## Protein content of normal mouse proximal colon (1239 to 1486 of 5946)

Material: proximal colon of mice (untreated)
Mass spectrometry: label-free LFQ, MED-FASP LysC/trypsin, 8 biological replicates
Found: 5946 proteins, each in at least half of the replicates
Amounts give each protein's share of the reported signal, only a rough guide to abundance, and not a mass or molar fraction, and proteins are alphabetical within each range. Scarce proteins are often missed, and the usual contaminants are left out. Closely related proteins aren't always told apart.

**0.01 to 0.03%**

Acin1
Acp6
Acss2
Adsl
Afdn
Ahsa1
Aimp2
Ank3
Ankfy1
Anp32b
Anpep
Aoc1
Ap1g2
Ap3d1
Apoe
Arfgap3
Arl8b
As3mt
Asph
Ass1
Atp13a1
Atp8b1
B3gnt7
B4galt3
Bcas1
Birc6
Blmh
Blvrb
Bub3
Cab39
Capg
Capza1
Carhsp1
Casp8
Ccar1
Ccdc47
Cd9
Cdhr2
Ces2a
Cldn7
Clic4
Clip2
Clpp
Clybl
Cnot1
Coasy
Cog6
Cog7
Cog8
Copz1
Coq9
Coro2a
Cracr2a
Crip2
Csnk2a1
Cspg4
Cyp3a13
Dbnl
Dcps
Dhrs7b
Dnaja1
Dnajc10
Dnajc3
Dpysl3
Eif3m
Eif4a2
Eif4g2
Elapor1
Eml2
Engase
Ephx1
Erbin
Ergic1
Erh
Ewsr1
Fam20b
Flii
Fmo2
Fuom
Galk2
Galm
Gcnt3
Gdi1
Get3
Glrx
Glrx3
Gmps
Gna13
Gng12
Gorasp2
Grpel1
Gsta1
Gstm5
H3c1
H6pd
Hars1
Hcfc1
Hdac1
Hdhd3
Hibch
Hmgn5
Hnrnpul1
Htt
Igkc
Ipo7
Isoc2a
Kank2
Lypla2
Map2k2
Mavs
Mccc1
Mcm3
Mcm6
Mettl26
Mfsd10
Mgat4c
Mgst3
Mki67
Mmut
Mon2
Mpc1
Mrps34
Mtatp8
Mtdh
Mtrex
Mtx1
Myof
Naa15
Naglu
Nampt
Nasp
Nceh1
Ndrg2
Ndufa5
Ndufb2
Ndufs4
Ndufv2
Nid2
Nit1
Nlrx1
Nme1
Nudc
Nudt19
Nup205
Nup93
Nup98
Ogn
Osbp
Pacsin2
Pafah1b1
Pafah1b2
Pak2
Palld
Pdgfrb
Pdlim5
Pdxk
Pfkm
Phgdh
Pitrm1
Plcd1
Plin3
Pls3
Pnn
Pof1b
Poldip3
Ppcs
Ppif
Ppp1ca
Ppp2r2a
Ppp6r3
Prdm16
Preb
Prpf4
Prps1
Psmb10
Psmb7
Psmd14
Psmd8
Ptges3
Ptms
Puf60
Pycr2
Pycr3
Rab5a
Rbbp7
Rcc2
Retsat
Rnasel
Rpl36a
Rpl38
Rps6ka3
Rtn1
S100a10
Safb
Sec13
Sec23ip
Serpina1b
Sgsm3
Skt
Slc25a23
Slc26a2
Slc35a3
Slc44a1
Smarcc2
Smtn
Snrpa1
Snrpd1
Snx1
Snx5
Spcs3
Sptlc2
Srp68
Srp72
Srpra
Srsf10
St14
Stat3
Stoml2
Strap
Stt3b
Tbcd
Tbrg4
Tfg
Tfrc
Tgoln1/Tgoln2
Thrap3
Tjp1
Tmed3
Tmed4
Tmed9
Tmem30b
Tmod3
Tnks1bp1
Tnxb
Tra2b
Trpm4
Tuba4a
Tubb2a
Txnl1
Uba2
Ube2i
Ubxn1
Usp14
Utrn
Vapb
Vps26a
Vps4b
Xrn2